## Protein content of non-stem cells cultured from human glioblastomas (1 to 282 of 10160)

Glioblastoma stem cells are a self-renewing, therapy-resistant subpopulation thought to drive tumour growth and recurrence. This sample covers the non-stem cell cultures derived from the same patient tumours as paired stem cell cultures. The cells were lysed whole in detergent buffer and their proteins measured by mass spectrometry, as part of a study of PIWI protein expression in glioblastoma.

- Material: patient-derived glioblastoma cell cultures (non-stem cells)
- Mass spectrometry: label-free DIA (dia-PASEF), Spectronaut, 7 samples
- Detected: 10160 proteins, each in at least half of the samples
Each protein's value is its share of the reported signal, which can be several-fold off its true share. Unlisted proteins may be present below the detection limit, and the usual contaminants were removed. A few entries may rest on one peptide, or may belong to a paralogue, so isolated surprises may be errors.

1. GAPDH Glyceraldehyde-3-phosphate dehydrogenase: 0.84%
2. TPM2 Tropomyosin beta chain: 0.8%
3. VIM Vimentin: 0.8%
4. FLNA Filamin-A: 0.66%
5. PKM Pyruvate kinase PKM: 0.57%
6. PFN1 Profilin-1: 0.57%
7. ACTN1 Alpha-actinin-1: 0.56%
8. TUBA1B Tubulin alpha-1B chain: 0.55%
9. YWHAZ 14-3-3 protein zeta/delta: 0.54%
10. LDHA L-lactate dehydrogenase A chain: 0.49%
11. RPS27A Ubiquitin-ribosomal protein eS31 fusion protein: 0.48%
12. CALD1 Caldesmon: 0.47%
13. ANXA5 Annexin A5: 0.46%
14. TUBB4B Tubulin beta-4B chain: 0.45%
15. PGK1 Phosphoglycerate kinase 1: 0.45%
16. TAGLN2 Transgelin-2: 0.44%
17. ENO1 Alpha-enolase: 0.44%
18. PGAM1 Phosphoglycerate mutase 1: 0.43%
19. HSPA1A/HSPA1B Heat shock 70 kDa protein 1A: 0.43%
20. ANXA2 Annexin A2: 0.41%
21. ACTB Actin, cytoplasmic 1: 0.4%
22. HSP90AB1 Heat shock protein HSP 90-beta: 0.39%
23. EEF2 Elongation factor 2: 0.36%
24. PPIA Peptidyl-prolyl cis-trans isomerase A: 0.35%
25. ANXA1 Annexin A1: 0.35%
26. TPI1 Triosephosphate isomerase: 0.34%
27. ALDOA Fructose-bisphosphate aldolase A: 0.34%
28. P4HB Protein disulfide-isomerase: 0.33%
29. HSPA8 Heat shock cognate 71 kDa protein: 0.32%
30. YWHAE 14-3-3 protein epsilon: 0.31%
31. TKT Transketolase: 0.31%
32. PPIB Peptidyl-prolyl cis-trans isomerase B: 0.29%
33. HSPA5 Endoplasmic reticulum chaperone BiP: 0.29%
34. VCL Vinculin: 0.29%
35. CFL1 Cofilin-1: 0.29%
36. TXN Thioredoxin: 0.29%
37. CTSD Cathepsin D: 0.28%
38. CALR Calreticulin: 0.27%
39. CLTC Clathrin heavy chain 1: 0.26%
40. SERPINH1 Serpin H1: 0.26%
41. TAGLN Transgelin: 0.26%
42. ZYX Zyxin: 0.26%
43. MYH9 Myosin-9: 0.25%
44. PDIA3 Protein disulfide-isomerase A3: 0.25%
45. TPM1 Tropomyosin alpha-1 chain: 0.25%
46. EEF1A1 Elongation factor 1-alpha 1: 0.25%
47. NEFM Neurofilament medium polypeptide: 0.25%
48. MDH2 Malate dehydrogenase, mitochondrial: 0.25%
49. YWHAQ 14-3-3 protein theta: 0.24%
50. RPS7 Small ribosomal subunit protein eS7: 0.23%
51. MYH11 Myosin-11: 0.23%
52. CTSB Cathepsin B: 0.23%
53. HSPA2 Heat shock-related 70 kDa protein 2: 0.23%
54. PCBP2 Poly(rC)-binding protein 2: 0.22%
55. TPM3 Tropomyosin alpha-3 chain: 0.22%
56. HSP90B1 Endoplasmin: 0.21%
57. YWHAB 14-3-3 protein beta/alpha: 0.21%
58. SLC25A5 ADP/ATP translocase 2: 0.2%
59. HNRNPK Heterogeneous nuclear ribonucleoprotein K: 0.2%
60. LASP1 LIM and SH3 domain protein 1: 0.2%
61. FKBP10 Peptidyl-prolyl cis-trans isomerase FKBP10: 0.2%
62. CNN3 Calponin-3: 0.2%
63. PRDX1 Peroxiredoxin-1: 0.2%
64. RTN4 Reticulon-4: 0.2%
65. EEF1G Elongation factor 1-gamma: 0.2%
66. RPS18 Small ribosomal subunit protein uS13: 0.19%
67. PSAP Prosaposin: 0.19%
68. TUBB Tubulin beta chain: 0.19%
69. PCBP1 Poly(rC)-binding protein 1: 0.19%
70. TRAP1 Heat shock protein 75 kDa, mitochondrial: 0.18%
71. RPS5 Small ribosomal subunit protein uS7: 0.18%
72. GNG12 Guanine nucleotide-binding protein G(I)/G(S)/G(O) subunit gamma-12: 0.18%
73. MDH1 Malate dehydrogenase, cytoplasmic: 0.18%
74. FLNC Filamin-C: 0.18%
75. HSP90AA1 Heat shock protein HSP 90-alpha: 0.18%
76. RPS3 Small ribosomal subunit protein uS3: 0.17%
77. NME2 Nucleoside diphosphate kinase B: 0.17%
78. BASP1 Brain acid soluble protein 1: 0.17%
79. UBA1 Ubiquitin-like modifier-activating enzyme 1: 0.17%
80. RDX Radixin: 0.17%
81. PRDX5 Peroxiredoxin-5, mitochondrial: 0.17%
82. RNH1 Ribonuclease inhibitor: 0.16%
83. RPLP0 Large ribosomal subunit protein uL10: 0.16%
84. PDIA6 Protein disulfide-isomerase A6: 0.16%
85. MSN Moesin: 0.16%
86. ENO3 Beta-enolase: 0.15%
87. ARPC4 Actin-related protein 2/3 complex subunit 4: 0.15%
88. CANX Calnexin: 0.15%
89. RPL4 Large ribosomal subunit protein uL4: 0.15%
90. RPSA Small ribosomal subunit protein uS2: 0.15%
91. SCARB2 Lysosome membrane protein 2: 0.15%
92. RPS13 Small ribosomal subunit protein uS15: 0.14%
93. ERP29 Endoplasmic reticulum resident protein 29: 0.14%
94. PEBP1 Phosphatidylethanolamine-binding protein 1: 0.14%
95. YWHAG 14-3-3 protein gamma: 0.14%
96. DYNC1H1 Cytoplasmic dynein 1 heavy chain 1: 0.14%
97. ACTR3 Actin-related protein 3: 0.14%
98. DSTN Destrin: 0.14%
99. ATP5F1A ATP synthase F(1) complex subunit alpha, mitochondrial: 0.14%
100. LDHB L-lactate dehydrogenase B chain: 0.14%
101. LRRC59 Leucine-rich repeat-containing protein 59: 0.14%
102. KRT7 Keratin, type II cytoskeletal 7: 0.14%
103. DPYSL2 Dihydropyrimidinase-related protein 2: 0.14%
104. RPS14 Small ribosomal subunit protein uS11: 0.14%
105. RPS28 Small ribosomal subunit protein eS28: 0.14%
106. CALU Calumenin: 0.13%
107. MYL6 Myosin light polypeptide 6: 0.13%
108. MVP Major vault protein: 0.13%
109. TLN1 Talin-1: 0.13%
110. ATP5F1B ATP synthase F(1) complex subunit beta, mitochondrial: 0.13%
111. PARK7 Parkinson disease protein 7: 0.13%
112. MAP4 Microtubule-associated protein 4: 0.13%
113. PGLS 6-phosphogluconolactonase: 0.13%
114. DPYSL3 Dihydropyrimidinase-related protein 3: 0.13%
115. WDR1 WD repeat-containing protein 1: 0.13%
116. AHNAK Neuroblast differentiation-associated protein AHNAK: 0.13%
117. CLIC1 Chloride intracellular channel protein 1: 0.13%
118. PHPT1 14 kDa phosphohistidine phosphatase: 0.13%
119. DES Desmin: 0.13%
120. RPL22 Large ribosomal subunit protein eL22: 0.13%
121. LMNA Prelamin-A/C: 0.13%
122. S100A11 Protein S100-A11: 0.12%
123. MAP1B Microtubule-associated protein 1B: 0.12%
124. FHL1 Four and a half LIM domains protein 1: 0.12%
125. VCP Transitional endoplasmic reticulum ATPase: 0.12%
126. GSTO1 Glutathione S-transferase omega-1: 0.12%
127. RCN1 Reticulocalbin-1: 0.12%
128. CDC42 Cell division control protein 42 homolog: 0.12%
129. RSU1 Ras suppressor protein 1: 0.12%
130. MYOF Myoferlin: 0.12%
131. CLIC4 Chloride intracellular channel protein 4: 0.12%
132. STAT1 Signal transducer and activator of transcription 1-alpha/beta: 0.12%
133. GDI2 Rab GDP dissociation inhibitor beta: 0.12%
134. KPNB1 Importin subunit beta-1: 0.12%
135. PLEC Plectin: 0.12%
136. TPM4 Tropomyosin alpha-4 chain: 0.12%
137. HNRNPA2B1 Heterogeneous nuclear ribonucleoproteins A2/B1: 0.12%
138. LGALS1 Galectin-1: 0.12%
139. CSTB Cystatin-B: 0.12%
140. ACTN4 Alpha-actinin-4: 0.12%
141. EIF4A1 Eukaryotic initiation factor 4A-I: 0.12%
142. HNRNPA1 Heterogeneous nuclear ribonucleoprotein A1: 0.12%
143. RPS2 Small ribosomal subunit protein uS5: 0.11%
144. EEF1B2 Elongation factor 1-beta: 0.11%
145. NAP1L1 Nucleosome assembly protein 1-like 1: 0.11%
146. MARCKS Myristoylated alanine-rich C-kinase substrate: 0.11%
147. RPS4X Small ribosomal subunit protein eS4, X isoform: 0.11%
148. RAN GTP-binding nuclear protein Ran: 0.11%
149. GARS1 Glycine--tRNA ligase: 0.11%
150. HSPA9 Stress-70 protein, mitochondrial: 0.11%
151. RPLP2 Large ribosomal subunit protein P2: 0.11%
152. PGD 6-phosphogluconate dehydrogenase, decarboxylating: 0.11%
153. RPS12 Small ribosomal subunit protein eS12: 0.11%
154. RPL7A Large ribosomal subunit protein eL8: 0.11%
155. ACTG1 Actin, cytoplasmic 2: 0.11%
156. HNRNPH1 Heterogeneous nuclear ribonucleoprotein H: 0.11%
157. SND1 Staphylococcal nuclease domain-containing protein 1: 0.11%
158. SPARC SPARC: 0.11%
159. CD81 CD81 antigen: 0.11%
160. HSP90AA4P Putative heat shock protein HSP 90-alpha A4: 0.1%
161. EEF1D Elongation factor 1-delta: 0.1%
162. PDLIM7 PDZ and LIM domain protein 7: 0.1%
163. B2M Beta-2-microglobulin: 0.1%
164. ARHGAP1 Rho GTPase-activating protein 1: 0.1%
165. RPL12 Large ribosomal subunit protein uL11: 0.1%
166. NCL Nucleolin: 0.1%
167. G6PD Glucose-6-phosphate 1-dehydrogenase: 0.1%
168. TALDO1 Transaldolase: 0.1%
169. CRYAB Alpha-crystallin B chain: 0.1%
170. H1-5 Histone H1.5: 0.1%
171. GPI Glucose-6-phosphate isomerase: 0.1%
172. UCHL1 Ubiquitin carboxyl-terminal hydrolase isozyme L1: 0.1%
173. IQGAP1 Ras GTPase-activating-like protein IQGAP1: 0.1%
174. CAV1 Caveolin-1: 0.1%
175. VDAC1 Non-selective voltage-gated ion channel VDAC1: 0.1%
176. HLA-B HLA class I histocompatibility antigen, B alpha chain: 0.099%
177. RAB7A Ras-related protein Rab-7a: 0.099%
178. PRDX3 Thioredoxin-dependent peroxide reductase, mitochondrial: 0.099%
179. PHB2 Prohibitin-2: 0.098%
180. RPL27A Large ribosomal subunit protein uL15: 0.097%
181. PRDX6 Peroxiredoxin-6: 0.096%
182. ANXA6 Annexin A6: 0.096%
183. RPL7 Large ribosomal subunit protein uL30: 0.096%
184. CKAP4 Cytoskeleton-associated protein 4: 0.096%
185. ARF3 ADP-ribosylation factor 3: 0.095%
186. CCT3 T-complex protein 1 subunit gamma: 0.095%
187. MYL9 Myosin regulatory light polypeptide 9: 0.095%
188. YBX1 Y-box-binding protein 1: 0.095%
189. ACLY ATP-citrate synthase: 0.095%
190. USP5 Ubiquitin carboxyl-terminal hydrolase 5: 0.094%
191. RPL10A Large ribosomal subunit protein uL1: 0.094%
192. NES Nestin: 0.094%
193. CAP1 Adenylyl cyclase-associated protein 1: 0.093%
194. SLC25A3 Solute carrier family 25 member 3: 0.093%
195. RACK1 Small ribosomal subunit protein RACK1: 0.093%
196. MYL12B/MYL12A Myosin regulatory light chain 12B: 0.093%
197. CS Citrate synthase, mitochondrial: 0.093%
198. RPL13A Large ribosomal subunit protein uL13: 0.092%
199. CCT6A T-complex protein 1 subunit zeta: 0.092%
200. AKAP12 A-kinase anchor protein 12: 0.091%
201. AP2A1 AP-2 complex subunit alpha-1: 0.09%
202. HSPB1 Heat shock protein beta-1: 0.09%
203. GNB1 Guanine nucleotide-binding protein G(I)/G(S)/G(T) subunit beta-1: 0.09%
204. CCT4 T-complex protein 1 subunit delta: 0.089%
205. HSPD1 60 kDa heat shock protein, mitochondrial: 0.089%
206. VAT1 Synaptic vesicle membrane protein VAT-1 homolog: 0.089%
207. PALLD Palladin: 0.088%
208. PLS3 Plastin-3: 0.088%
209. RPS25 Small ribosomal subunit protein eS25: 0.087%
210. ESD S-formylglutathione hydrolase: 0.087%
211. PPP2R1A Serine/threonine-protein phosphatase 2A 65 kDa regulatory subunit A alpha isoform: 0.087%
212. CAPZB F-actin-capping protein subunit beta: 0.087%
213. GNAI2 Guanine nucleotide-binding protein G(i) subunit alpha-2: 0.086%
214. HSPA4 Heat shock 70 kDa protein 4: 0.086%
215. THAP5 THAP domain-containing protein 5: 0.086%
216. HADHB Trifunctional enzyme subunit beta, mitochondrial: 0.086%
217. HEXB Beta-hexosaminidase subunit beta: 0.086%
218. YWHAH 14-3-3 protein eta: 0.085%
219. HSPA13 Heat shock 70 kDa protein 13: 0.085%
220. CALM1/CALM2/CALM3 Calmodulin-1: 0.084%
221. UGDH UDP-glucose 6-dehydrogenase: 0.084%
222. NARS1 Asparagine--tRNA ligase, cytoplasmic: 0.084%
223. RPN1 Dolichyl-diphosphooligosaccharide--protein glycosyltransferase subunit 1: 0.084%
224. PDLIM5 PDZ and LIM domain protein 5: 0.084%
225. RPS9 Small ribosomal subunit protein uS4: 0.083%
226. iRT-Kit_WR_fusion: 0.083%
227. ANP32A Acidic leucine-rich nuclear phosphoprotein 32 family member A: 0.083%
228. COL1A1 Collagen alpha-1(I) chain: 0.082%
229. RAB5C Ras-related protein Rab-5C: 0.082%
230. PSME1 Proteasome activator complex subunit 1: 0.082%
231. PPIAL4C Peptidyl-prolyl cis-trans isomerase A-like 4C: 0.082%
232. RAB1B Ras-related protein Rab-1B: 0.081%
233. STIP1 Stress-induced-phosphoprotein 1: 0.081%
234. EIF5A Eukaryotic translation initiation factor 5A-1: 0.081%
235. RPL18 Large ribosomal subunit protein eL18: 0.08%
236. ATP1A1 Sodium/potassium-transporting ATPase subunit alpha-1: 0.08%
237. MYL6B Myosin light chain 6B: 0.08%
238. MMP14 Matrix metalloproteinase-14: 0.08%
239. RPL31 Large ribosomal subunit protein eL31: 0.08%
240. DDT D-dopachrome decarboxylase: 0.08%
241. CAPN2 Calpain-2 catalytic subunit: 0.079%
242. RPL14 Large ribosomal subunit protein eL14: 0.078%
243. TCP1 T-complex protein 1 subunit alpha: 0.078%
244. SLC3A2 Amino acid transporter heavy chain SLC3A2: 0.078%
245. XRCC6 X-ray repair cross-complementing protein 6: 0.078%
246. PLIN3 Perilipin-3: 0.078%
247. FKBP2 Peptidyl-prolyl cis-trans isomerase FKBP2: 0.078%
248. SYNCRIP Heterogeneous nuclear ribonucleoprotein Q: 0.078%
249. SEPTIN7 Septin-7: 0.078%
250. ACTA2 Actin, aortic smooth muscle: 0.078%
251. GFAP Glial fibrillary acidic protein: 0.077%
252. COPB1 Coatomer subunit beta: 0.077%
253. RRBP1 Ribosome-binding protein 1: 0.077%
254. HM13 Signal peptide peptidase: 0.077%
255. SEPTIN2 Septin-2: 0.077%
256. SEC23A Protein transport protein Sec23A: 0.077%
257. TUBB6 Tubulin beta-6 chain: 0.076%
258. CAVIN1 Caveolae-associated protein 1: 0.076%
259. RPS6 Small ribosomal subunit protein eS6: 0.076%
260. RPN2 Dolichyl-diphosphooligosaccharide--protein glycosyltransferase subunit 2: 0.076%
261. PSMA4 Proteasome subunit alpha type-4: 0.075%
262. ATP2A2 Sarcoplasmic/endoplasmic reticulum calcium ATPase 2: 0.075%
263. VDAC2 Non-selective voltage-gated ion channel VDAC2: 0.074%
264. TAF15 TATA-binding protein-associated factor 2N: 0.074%
265. RPLP1 Large ribosomal subunit protein P1: 0.074%
266. TXNRD1 Thioredoxin reductase 1, cytoplasmic: 0.073%
267. ATP5MF ATP synthase F(0) complex subunit f, mitochondrial: 0.073%
268. GSTP1 Glutathione S-transferase P: 0.072%
269. ACTBL2 Beta-actin-like protein 2: 0.072%
270. DDOST Dolichyl-diphosphooligosaccharide--protein glycosyltransferase 48 kDa subunit: 0.072%
271. LCP1 Plastin-2: 0.072%
272. HYOU1 Hypoxia up-regulated protein 1: 0.072%
273. HSPB8 Heat shock protein beta-8: 0.071%
274. RPL13 Large ribosomal subunit protein eL13: 0.071%
275. CAPNS1 Calpain small subunit 1: 0.071%
276. NACA Nascent polypeptide-associated complex subunit alpha, muscle-specific form: 0.071%
277. TPD52L2 Tumor protein D54: 0.071%
278. CORO1C Coronin-1C: 0.071%
279. TUBA1C Tubulin alpha-1C chain: 0.07%
280. RTN2 Reticulon-2: 0.07%
281. CDC37 Hsp90 co-chaperone Cdc37: 0.069%
282. TUBB2B Tubulin beta-2B chain: 0.069%

The most abundant proteins are dominated by the actin and intermediate-filament cytoskeleton (vimentin, tropomyosins, filamin A, alpha-actinin, caldesmon, transgelin) and glycolytic enzymes such as GAPDH, pyruvate kinase, LDHA and enolase, as expected for adherent cultured tumour cells. Neurofilament medium polypeptide ranks high, consistent with neural-lineage tumour cells. Each culture comes from a different patient's tumour, so part of the variation reflects differences between tumours.